**Bordetella pertussis aspS, Aspartate--tRNA(Asp/Asn) ligase**

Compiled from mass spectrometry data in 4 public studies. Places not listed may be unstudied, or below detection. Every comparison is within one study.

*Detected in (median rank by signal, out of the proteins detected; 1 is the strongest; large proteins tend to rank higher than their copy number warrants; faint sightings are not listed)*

• cultured cells; rank 150 of 1500 (4 studies, 81 to 320)

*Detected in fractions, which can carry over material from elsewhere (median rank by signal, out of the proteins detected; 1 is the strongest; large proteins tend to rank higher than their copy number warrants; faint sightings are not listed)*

• cultured cells, culture medium; rank 110 of 710 (1 study)

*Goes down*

• iron-depleted vs iron-replete medium, wild type, in Bordetella pertussis Tohama I cultured in Steiner-Scholte medium: 1.5-fold (n=4)
• JN1 rplN 5'-UTR mutant vs wild type, in Bordetella pertussis Tohama I bacterial cells grown in Stainer-Scholte medium: 1.6-fold (n=3)